== Bacteroides thetaiotaomicron Putative zinc ABC transporter, zinc-binding protein (BT_3249) ==

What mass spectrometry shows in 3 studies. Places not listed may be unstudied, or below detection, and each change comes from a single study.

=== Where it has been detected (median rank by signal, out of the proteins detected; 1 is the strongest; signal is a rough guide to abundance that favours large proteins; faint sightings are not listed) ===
  cultured cells	no. 1200 of 2000 (2 studies, 820 to 1500)

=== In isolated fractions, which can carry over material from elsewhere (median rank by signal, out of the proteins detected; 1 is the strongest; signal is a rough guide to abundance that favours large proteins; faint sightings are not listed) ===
  cultured cells, membranes	no. 500 of 3200 (1 study)

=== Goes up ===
  BT1221 (G6PDH) deletion vs wild type — whole cells of Bacteroides thetaiotaomicron VPI-5482 — 2.1-fold (n=6)
  rokA (glucokinase) deletion vs wild type — whole cells of Bacteroides thetaiotaomicron VPI-5482 — 2.2-fold (n=5)
  rokA deletion in ppGpp0 background vs ppGpp0 alone — whole cells of Bacteroides thetaiotaomicron VPI-5482 — 2.1-fold (n=6)